**ERC2 ERC protein 2, Homo sapiens**

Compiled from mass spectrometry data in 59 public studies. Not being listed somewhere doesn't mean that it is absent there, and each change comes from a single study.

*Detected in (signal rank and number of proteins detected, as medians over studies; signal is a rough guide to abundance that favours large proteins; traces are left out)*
- prefrontal cortex | no. 270 of 8500 (1 study)
- BeWo b30 cells | no. 430 of 3300 (1 study)
- white matter | no. 900 of 6900 (1 study)
- CA1 region of hippocampus | no. 980 of 5300 (1 study)
- entorhinal cortex | no. 1000 of 4800 (1 study)
- hippocampus | no. 940 of 4100 (4 studies, 480 to 1300)
- perirhinal cortex | no. 1000 of 4900 (1 study)
- premotor cortex | no. 1100 of 3700 (1 study)
- middle temporal gyrus | no. 1000 of 3200 (1 study)
- frontal cortex | no. 1100 of 3700 (3 studies, 980 to 1700)
- temporal cortex | no. 1400 of 4800 (2 studies, 1200 to 1700)
- sensorimotor cortex | no. 1200 of 3200 (1 study)
- Mast97 cells | no. 2000 of 8700 (1 study)
- KCNR cells | no. 2100 of 8700 (1 study)
- cerebral cortex | no. 1700 of 5500 (4 studies, 420 to 4600)
- dorsolateral prefrontal cortex | no. 1200 of 2800 (1 study)
- temporal lobe | no. 1400 of 3800 (1 study)
- chorionic villi | no. 970 of 1500 (1 study)
- cortical plate | no. 1400 of 2600 (1 study)
- iPSC-derived cortical neurons | no. 2000 of 4600 (1 study)
- cerebellum | no. 1900 of 3900 (1 study)
- tumor interstitial fluid | no. 1400 of 2200 (1 study)
- MAST109 cells | no. 3000 of 8700 (1 study)
- parietal cortex | no. 2000 of 3700 (1 study)
- olfactory bulb | no. 1700 of 2700 (1 study)
- platelets | no. 1900 of 3100 (1 study)
- iPSC-derived neurons | no. 3000 of 7500 (2 studies, 2500 to 3500)
- induced neurons | no. 3100 of 7600 (3 studies, 2100 to 5300)
- MRC-5 cells | no. 2200 of 3500 (1 study)
- esophagus | no. 2200 of 3400 (1 study)
- kidney tubules | no. 2800 of 5000 (1 study)
- brain | no. 2800 of 4900 (4 studies, 1900 to 3900)
- cortical organoids | no. 3200 of 6100 (1 study)
- synovial membrane | no. 3600 of 7000 (1 study)
- iPSC-derived neural cells | no. 4100 of 8300 (1 study)
- heart left ventricle | no. 3300 of 5500 (1 study)
- dentate gyrus | no. 3300 of 4900 (1 study)
- HLE-B3 cells | no. 3200 of 4600 (1 study)
- SK-MEL-2 cells | no. 3900 of 6600 (1 study)
- induced pluripotent stem cells | no. 4500 of 8700 (2 studies, 4400 to 4700)
- THP-1 macrophages | no. 3700 of 5500 (1 study)
- substantia nigra | no. 3600 of 5200 (1 study)
- SUM159PT cells | no. 3700 of 5500 (1 study)
- iPSC-derived dopaminergic neurons | no. 5000 of 8800 (1 study)
- iPSC-derived cardiac cells | no. 4600 of 6800 (1 study)
- mesenchymal stem cells | no. 5000 of 7500 (1 study)
- U2OS cells | no. 5400 of 8300 (2 studies, 4400 to 6400)
- JJN-3 cells | no. 5400 of 8400 (1 study)
- LPS141 cells | no. 5400 of 8200 (1 study)

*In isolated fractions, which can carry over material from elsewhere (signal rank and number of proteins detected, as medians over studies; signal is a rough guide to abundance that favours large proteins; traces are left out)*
- cerebral cortex, sarkosyl-insoluble fraction | no. 94 of 1800 (1 study)
- cerebral cortex, synaptoneurosomes | no. 180 of 5400 (1 study)
- brain, sarkosyl-insoluble fraction | no. 240 of 2500 (1 study)

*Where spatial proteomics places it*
- mitochondrion (UniProt gives cytoplasm and synapse) | NCI-H1568 cells

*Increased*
- cortical organoids (IDMA medium) vs undifferentiated iPSCs — 10-week cortical organoids differentiated from human induced pluripotent stem cells vs human induced pluripotent stem cells (UCLiOO017-A-1 line) — quantified only in IDMA organoid (n=3)
- cortical organoids (BrainPhys medium) vs undifferentiated iPSCs — 10-week cortical organoids differentiated from human induced pluripotent stem cells vs human induced pluripotent stem cells (UCLiOO017-A-1 line) — quantified only in BrainPhys organoid (n=3)
- Ngn2-induced neurons (18 days) vs hiPSCs — human hiPSC-derived Ngn2-induced neurons vs human hiPSCs — 9.6x (n=2)
- 9 days of differentiation vs undifferentiated iPSCs — human iPSC-derived NGN2-induced glial-free excitatory neurons (igNeurons) differentiated from iPSCs — quantified only in Day 9 (n=3)
- day 15 vs day 9 of differentiation — human iPSC-derived NGN2-induced glial-free excitatory neurons (igNeurons) differentiated from iPSCs — 1.5x (n=3)
- day 40 neurons vs undifferentiated iPSCs — human iPSC-derived NGN2-induced glial-free excitatory neurons (igNeurons) differentiated from iPSCs — quantified only in Day 40 (n=3)
- iPSC 201B7 vs parental dermal fibroblasts — human induced pluripotent stem cells 201B7 vs human dermal fibroblasts HDF1388 in culture — 5.1x (n=3)
- palbociclib (7 days) vs DMSO, in serum-containing medium — human MDA-MB-231 breast cancer cells — 1.6x (n=2)

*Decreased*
- day 7 of neuronal induction vs undifferentiated iPSCs — human iPSC-derived cells carrying doxycycline-inducible NGN2, cultured feeder-free — 1.6x (n=3)
- HSV-1 (MOI 1, 5 days) vs mock infection — human iPSC-derived (KOLF2.1J) neurons differentiated for 21 days — 1.6x (n=3)

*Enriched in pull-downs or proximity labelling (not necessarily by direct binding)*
- HNRNPU pull-down vs rabbit IgG control — neural cells differentiated for 28 days from human induced pluripotent stem cell-derived neuroepithelial stem cells — quantified only in Day 28 HNRNPU IP (n=2)